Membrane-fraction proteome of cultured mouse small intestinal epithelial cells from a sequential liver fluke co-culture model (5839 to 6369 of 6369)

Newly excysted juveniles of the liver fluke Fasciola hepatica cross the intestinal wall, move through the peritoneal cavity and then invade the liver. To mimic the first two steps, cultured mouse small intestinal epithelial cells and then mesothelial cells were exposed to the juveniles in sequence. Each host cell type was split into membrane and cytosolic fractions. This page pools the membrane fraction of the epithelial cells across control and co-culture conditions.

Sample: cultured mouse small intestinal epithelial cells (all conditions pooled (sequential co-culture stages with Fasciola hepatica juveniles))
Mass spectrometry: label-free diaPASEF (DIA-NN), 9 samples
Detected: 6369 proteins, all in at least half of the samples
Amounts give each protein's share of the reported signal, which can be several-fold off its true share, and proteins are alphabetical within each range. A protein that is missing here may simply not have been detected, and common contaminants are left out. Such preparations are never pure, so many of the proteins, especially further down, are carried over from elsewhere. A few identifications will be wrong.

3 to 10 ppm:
gene name	known location
Aasdhppt	cytoplasm and cytosol
Abca7	cell membrane and Golgi
Abhd14b	cytoplasm and nucleus
Abl2	cytoplasm and cytoskeleton
Adnp2	nucleus
Alg14	endoplasmic reticulum
Alkbh3	nucleus and cytoplasm
Als2	
Ambra1	endoplasmic reticulum and cytoplasm
Amotl1	cell junction and tight junction
Amotl2	recycling endosome and cytoplasm
Ano1	apical cell membrane and presynapse
Ap5z1	cytoplasm and nucleus
Apba3	cytoplasm and perinuclear region
Arhgap10	cytoplasm and perinuclear region
Arhgap12	
Arhgap23	
Arhgap35	cytoplasm and cytoskeleton
Arhgap5	cytoplasm and cell membrane
Arl5b	
Asdurf	
Atf2	nucleus and cytoplasm
Atp10d	cell membrane and endoplasmic reticulum
B4galt4	Golgi and secreted
Baiap2l1	cytoplasm and cytoskeleton
BC004004	
Bcar3	cytoplasm and cell junction
Bccip	nucleus and cytoplasm
Bcl10	cytoplasm and membrane raft
Bcl2l11	membrane and mitochondrion
Bltp3b	cytoplasm and cytosol
Brap	cytoplasm
Brat1	nucleus and cytoplasm
Brca1	nucleus and chromosome
Brms1l	nucleus
Brwd3	
C1ql3	secreted
C1rl	secreted
C9orf72	
Cacul1	
Calcoco1	cytoplasm and nucleus
Ccdc107	membrane
Ccdc80	secreted and extracellular space
Ccm2	cytoplasm
Ccnd3	nucleus and cytoplasm
Ccnl1	nucleus and nucleoplasm
Ccnt2/Ccnt1	cytoplasm and perinuclear region
Cd1d2	cell membrane and endosome membrane
Cdc123	cytoplasm
Cdc20	cytoplasm and cytoskeleton
Cdk12	nucleus
Cdkn2b	
Cep131	cytoplasm and cytoskeleton
Cep170b	cytoplasm and cytoskeleton
Cep41	cytoplasm and cytoskeleton
Chil5	
Chmp5	cytoplasm and cytosol
Chrm3	cell membrane and postsynaptic cell membrane
Ciapin1	cytoplasm and nucleus
Clcn4	early endosome membrane and late endosome membrane
Clk4	nucleus
Cmip	nucleus and cytoplasm
Col5a1	secreted and extracellular space
Cop1	nucleus and cytoplasm
Copz2	cytoplasm and cytosol
Cpeb4	cytoplasm and cell projection
Cyria	membrane
Cyth1	cell membrane and cytoplasm
Dcxr	membrane and apical cell membrane
Ddr1/Ddr2	cell membrane
Ddx59	cytoplasm and nucleus
Dennd11	
Dennd4a	
Dennd6a	recycling endosome and cytoplasm
Dgkz	nucleus and cytoplasm
Dhx58	cytoplasm
Diaph2	
Dip2c	
Dlgap5	nucleus and cytoplasm
Dmap1	nucleus and cytoplasm
Dnajc17	cytoplasm and nucleus
Dnase1l1	endoplasmic reticulum
Dock5	cytoplasm and cell membrane
Dop1a	Golgi
Dtd1	nucleus and cytoplasm
Dtnbp1	cytoplasm and cytoplasmic vesicle membrane
Dtx2	cytoplasm and nucleus
Eapp	cytoplasm and nucleus
Efnb2	cell membrane and cell junction
Elf2	nucleus
Elk3	nucleus
Ell	nucleus and cajal body
Emilin1	secreted and extracellular space
Enoph1	cytoplasm and nucleus
Ep400	nucleus
Epb41l1	cytoplasm and cytoskeleton
Epg5	cytoplasm and perinuclear region
Ercc4	nucleus and chromosome
Erich1	
Ezh2	nucleus and chromosome
F2r	cell membrane
Fanca	nucleus and cytoplasm
Fanci	nucleus and cytoplasm
Fbxl4	cytoplasm and nucleus
Fbxo7	cytoplasm and nucleus
Fbxw8	cytoplasm and perinuclear region
Fchsd2	cytoplasm and cell junction
Fhip1b	
Fig4	endosome membrane
Flvcr1	cell membrane and mitochondrion
Foxk2	nucleus and cytoplasm
Fsaf1	chromosome and nucleus
Galm	cytoplasm
Gas8	cytoplasm and cytoskeleton
Gchfr	nucleus and cytoplasm
Gga3	Golgi and endosome membrane
Ggct	
Ggnbp2	cytoplasmic vesicle
Gid4	
Gimap8	endoplasmic reticulum and Golgi
Glb1l2	secreted
Gmcl1	nucleus
Golph3l	Golgi
Gpatch4	
Gpc6	cell membrane and secreted
Gpr180	membrane
Gripap1	early endosome membrane and recycling endosome membrane
Gstk1	mitochondrion
Gtf2h1	nucleus
Gtf2h3	nucleus
Gtse1	cytoplasm and cytoskeleton
Gvin1	cytoplasm and cytosol
H1-2	nucleus and chromosome
H2ac20/Hist2h2aa1	nucleus and chromosome
Haus3	cytoplasm and cytoskeleton
Haus5	cytoplasm and cytoskeleton
Hdac4	nucleus and cytoplasm
Hdac6	cytoplasm and cytoskeleton
Hectd3	cytoplasm and perinuclear region
Helb	nucleus and cytoplasm
Hikeshi	cytoplasm and cytosol
Hira	nucleus and pml body
Hmg20a	nucleus
Hmg20b	nucleus and chromosome
Hmgn1	nucleus and cytoplasm
Hmgn5	nucleus
Hps5	cytoplasm and cytosol
Hps6	microsome membrane and cytoplasm
Ibtk	cytoplasm and membrane
Idua	lysosome
Ift172	cell projection and cilium
Ift20	Golgi and cytoplasm
Ift25	cell projection and cilium
Ift56	cell projection and cilium
Ikbke	cytoplasm and nucleus
Incenp	chromosome and centromere
Inhbb	secreted
Iqcb1	cytoplasm and cytoskeleton
Ireb2	cytoplasm
Itgb1bp1	nucleus and cytoplasm
Jmjd1c	nucleus
Kdm4a	nucleus
Kiaa1549	membrane and cell projection
Kif22	nucleus and cytoplasm
Klhdc4	
Klhl5	
Ksr1	cytoplasm and membrane
Kxd1	lysosome
Ldb1	nucleus
Ldlrap1	cytoplasm
Limd1	cytoplasm and nucleus
Lin9	nucleus and nucleoplasm
Llgl2	cytoplasm
Loxl2	secreted and extracellular space
Lpin1	mitochondrion and cytoplasm
Lrrc8b	cell membrane and endoplasmic reticulum
Lrrcc1	cytoplasm and cytoskeleton
Lysmd3	cell membrane and Golgi
Lzic	
Lztr1	endomembrane system and recycling endosome
Maff	nucleus
Maged2	
Map3k7	cytoplasm and cell membrane
Mapk11	cytoplasm and nucleus
Mapkap1	cell membrane and endoplasmic reticulum
Masp1	secreted
Mbnl3	nucleus and cytoplasm
Med13	nucleus
Med7	nucleus
Med9	nucleus
Mga	nucleus
Mical1	cytoplasm and cytoskeleton
Mier1	nucleus
Miga2	mitochondrion
Mri1	cytoplasm and nucleus
Msl1	nucleus and nucleoplasm
Mtmr14	cytoplasm
Mtmr3	cytoplasm and cytosol
Mtr	cytoplasm
Myd88	cytoplasm and nucleus
Myo19	mitochondrion and cytoplasm
Naaa	lysosome and membrane
Naf1	cytoplasm and nucleus
Nbeal2	endoplasmic reticulum
Nde1	cytoplasm and cytoskeleton
Nfkbia	cytoplasm and nucleus
Nhsl3	
Niban1	cytoplasm and membrane
Nme7	cytoplasm and cytoskeleton
Notch2	cell membrane and nucleus
Npdc1	membrane
Npnt	secreted and extracellular space
Nprl3	lysosome
Nr2c2	nucleus
Nrg1	cell membrane and secreted
Nsl1	nucleus and chromosome
Nubp1	cytoplasm and nucleus
Nubp2	nucleus and cytoplasm
Nudt14	cytoplasm
Nudt4	cytoplasm
Oard1	nucleus and nucleoplasm
Odc1	
Olfm2	secreted and synapse
Orc5	nucleus and chromosome
Osbpl1a	late endosome
Otud7b/Otud7a	cytoplasm and nucleus
Ovca2	
Pak4	cytoplasm
Pank3	cytoplasm
Panx1	cell membrane and endoplasmic reticulum
Papolg	nucleus
Pcolce	secreted
Pdcd7	nucleus
Pdrg1	cytoplasm
Pgm3	
Phf14	nucleus and chromosome
Pias1	nucleus and pml body
Pigp	membrane
Pitpnm2	endomembrane system and cytoplasm
Pkd1	cell membrane and cell projection
Pld2	cell membrane
Plekhg3	cytoplasm and cytoskeleton
Pof1b	cell junction and tight junction
Polr1h	nucleus and nucleolus
Polr2m	
Porcn	endoplasmic reticulum
Ppcs	
Ppm1b	cytoplasm and cytosol
Ppp1r14b	cytoplasm
Ppp6r1	cytoplasm
Pradc1	secreted
Prkag2	
Prmt6	nucleus
Prnd	cell membrane
Psme3ip1	nucleus
Psmg3	
Ptpn21	cytoplasm and cytoskeleton
Pusl1	
Pygo2	
Q8K207	
Rapgef2	cytoplasm and perinuclear region
Rapgef6	
Rasa2	cell membrane
Rbbp9	
Rbl1	nucleus
Rest	nucleus and cytoplasm
Ring1	nucleus
Riok2	cytoplasm
Rlf	
Rnaseh1	cytoplasm
Rnf114	cytoplasm and nucleus
Rnf139	endoplasmic reticulum
Rnf149	membrane
Rnf25	cytoplasm
Rnf6	nucleus and cytoplasm
Rngtt	nucleus
Rpap1	nucleus
Rpp14	nucleus and nucleolus
Rrn3	nucleus and nucleolus
Rsbn1	nucleus
Rtf2	chromosome
Rybp	nucleus and cytoplasm
Sap30	nucleus
Sapcd2	cytoplasm and nucleus
Sav1	nucleus and cytoplasm
Selenbp1/Selenbp2	nucleus and cytoplasm
Sema3e	secreted
Serac1	mitochondrion and endoplasmic reticulum
Serf2	
Setdb1	nucleus and chromosome
Setx	nucleus and nucleoplasm
Sgf29	nucleus
Sh3tc1	
Slc25a26	mitochondrion
Slc26a2	cell membrane and apical cell membrane
Slc35g2	cell membrane and cytoplasmic vesicle
Slc38a9	lysosome and late endosome membrane
Slc41a3	mitochondrion
Slc7a6	cell membrane
Smarcal1	nucleus
Smarcd1	nucleus
Smc6	nucleus and chromosome
Smg1	nucleus and cytoplasm
Smg5	cytoplasm and nucleus
Smg6	nucleus and nucleolus
Smg9	
Smim14	endoplasmic reticulum
Snx19	early endosome membrane and cytoplasmic vesicle membrane
Sos2/Sos1	
Sp1	nucleus and cytoplasm
Sp3	nucleus and pml body
Spns2	cell membrane and endosome membrane
Spp1	secreted
Spred1	cell membrane and membrane
Ssh2	cytoplasm and cytoskeleton
Ssna1	nucleus and cytoplasm
Stk4	cytoplasm and nucleus
Stx2	membrane
Supt3	
Taf5l	nucleus
Taf6	nucleus
Tatdn1	nucleus
Tbc1d24	cell membrane and cytoplasm
TCAIM	mitochondrion
Tcf12	nucleus
Tead4	nucleus
Terf2ip	nucleus and cytoplasm
Tfr2	cell membrane and cytoplasm
Tgfb1i1	cell junction and focal adhesion
Tgfbr3	cell membrane and secreted
Thbs3	
Tkfc	
Tlr13	endosome membrane
Tlr2	cell membrane and cytoplasmic vesicle
Tmed8	
Tmem106c	endoplasmic reticulum and membrane
Tmem131l	cell membrane and endoplasmic reticulum
Tmem132a	Golgi and endoplasmic reticulum
Tmem175	endosome membrane and lysosome
Tmem185b	membrane
Tmem237	membrane and cell projection
Tmem39b	endoplasmic reticulum
Topbp1	nucleus and chromosome
Tpcn2	late endosome membrane and lysosome
Tradd	nucleus and cytoplasm
Trappc6a	Golgi and endoplasmic reticulum
Trim26	cytoplasm and nucleus
Trmt10a	nucleus and nucleolus
Trpc4ap	cytoplasm and perinuclear region
Tsc1	lysosome and cytoplasm
Tsen54	nucleus and nucleolus
Tspan7	membrane
Ubr3	membrane
Ubtd2	cytoplasm
Uimc1	nucleus
Unc5b	cell membrane and membrane raft
Upf3b	
Urod	cytoplasm and cytosol
Usp12	nucleus and cytoplasm
Usp20	cytoplasm and endoplasmic reticulum
Usp28	nucleus and nucleoplasm
Usp30	mitochondrion
Usp32	Golgi
Usp36	nucleus and nucleolus
Usp46	cytoplasm
Usp6nl	Golgi and cytoplasmic vesicle
Vps37c	late endosome membrane
Wdr41	cytoplasm
Wdr90	cytoplasm and cytoskeleton
Xaf1	cytoplasm and nucleus
Ythdc2	cytoplasm and perinuclear region
Zbtb21	
Zbtb33	nucleus
Zcrb1	nucleus and nucleoplasm
Zer1	
Zfp57	nucleus
Zfp871	
Zfyve9	
Znf106	nucleus and nucleolus
Znf281	nucleus
Znf654	nucleus
Znf668	nucleus
Znf787	nucleus
Zscan21	nucleus
Zswim8	cytoplasm and cytosol
Zzef1	

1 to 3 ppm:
symbol	known location
2310022A10Rik	
5031439G07Rik	
Agap1	cytoplasm
Aim2	cytoplasm and inflammasome
Ajuba	cytoplasm and cytoskeleton
Alg6	endoplasmic reticulum
Armc5	nucleus and chromosome
Ate1	nucleus and cytoplasm
Atg12	cytoplasm and preautophagosomal structure membrane
Atg4b	cytoplasm and cytosol
Atrip	nucleus
Atxn3	nucleus and lysosome
Bmp1	Golgi and secreted
Btbd9	
Cdk5rap2	cytoplasm and cytoskeleton
Cdyl2	nucleus
Cfap36	nucleus and cytoplasm
Chtf18	nucleus
Cibar1	cytoplasm and cytoskeleton
Cnst	cell membrane and Golgi
Cpne8	
Deptor	lysosome
Dhx40	
Dipk2b	secreted
Dop1b	early endosome membrane and Golgi
Dtx3l	cytoplasm and nucleus
E2f4	nucleus
Ebag9	Golgi
Echdc2	mitochondrion
Epb41l5	cytoplasm and cell junction
Ercc6l	chromosome and centromere
Fam120c	
Fancd2	nucleus
Fez2	
Ftsj1	cytoplasm and nucleus
Gbp3	cytoplasm and perinuclear region
Gemin8	nucleus and gem
Gng8	cell membrane
Gon4l	nucleus
Gpihbp1	apical cell membrane and basolateral cell membrane
Gramd2b	
Gtf3c6	nucleus
H2-T23	membrane
Heatr5a	
Hectd4	
Hps3	cytoplasm and cytosol
Hypk	nucleus and cytoplasm
Ifnar1	cell membrane and late endosome
Impact	cytoplasm
Ino80	cytoplasm and nucleus
Kalrn	cytoplasm and cytoskeleton
Kansl3	nucleus and mitochondrion
Kdm1b	nucleus and chromosome
Kdm3a	cytoplasm and nucleus
Kdm4b	nucleus
Kdm5a	nucleus and nucleolus
Kdm6a	nucleus
Kif14	nucleus and cytoplasm
Kitlg	cell membrane and cytoplasm
Klc4	cytoplasm and cytoskeleton
Klhl7	nucleus and cytoplasm
Knstrn	nucleus and chromosome
Lpar4	cell membrane
Lzts2	cytoplasm and cytoskeleton
Mafg	nucleus
Map2k6	nucleus and cytoplasm
Map4k2	cytoplasm and basolateral cell membrane
Mbip	nucleus and cytoplasm
Mcrs1	nucleus and nucleolus
Med13l	nucleus
Mndal	nucleus
Mospd3	membrane
Mpp2	cell projection and dendrite
Mterf1a	mitochondrion
Mtmr6	cytoplasm and endoplasmic reticulum
Mtss1	cytoplasm and cytoskeleton
Myo7a	cytoplasm and cell cortex
Naa12	
Ncoa1	nucleus
Nfat5	nucleus and cytoplasm
Optn	cytoplasm and perinuclear region
Orc3	nucleus and chromosome
Osbpl7	
Pacs2	endoplasmic reticulum and mitochondrion
Parp2	nucleus and chromosome
Pbk	
Pcdh19	cell membrane
Pcdh7	
Pik3ca	
Pip5k1c	cell membrane and endomembrane system
Pmm1	cytoplasm
Pmvk	cytoplasm and cytosol
Pou2f1	nucleus
Ppp1r16b	cell membrane and nucleus
Ppp2r5b	cytoplasm
Prex2	
Prpf18	nucleus
Prpf40b	nucleus
Prune1	cytoplasm and nucleus
Rab40c	cell membrane and cytoplasm
Rbm4	nucleus and nucleolus
Rc3h2/Rc3h1	cytoplasm and p-body
Recql	nucleus
Rlim	nucleus
Samd8	endoplasmic reticulum
Senp7	cytoplasm
Sh3bp5	cytoplasmic vesicle membrane and mitochondrion
Slc25a35	mitochondrion
Slc25a36	mitochondrion
Slc25a42	mitochondrion
Smap	
Snrnp35	nucleus
Sp2	nucleus
Sra1	nucleus and cytoplasm
Stx11	membrane and Golgi
Sufu	cytoplasm and nucleus
Syde1	
Tacc2	cytoplasm and nucleus
Taf5	nucleus
Tent2	cytoplasm and nucleus
Tipin	cytoplasm and nucleus
Tmc6	endoplasmic reticulum
Ttc27	
Ttc33	
Ttc7a	cytoplasm and cell membrane
Ttf1	nucleus and nucleolus
Ube3b	postsynaptic density
Ubl7	
Ucp2	mitochondrion
Ushbp1	
Usp3	nucleus and cytoplasm
Wdr7	
Wsb2	
Zfhx3	nucleus and cytoplasm
Zfp644	
Zhx3	nucleus
Zmat2	nucleus
Znf516	nucleus
Znf592	nucleus
Znhit6	

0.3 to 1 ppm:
gene	known location
Ift80	cytoplasm and cytoskeleton
Mpi	cytoplasm
Spg11	cytoplasm and cytosol

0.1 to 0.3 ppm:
gene name	known location
Ifi203	nucleus
Lin54	nucleus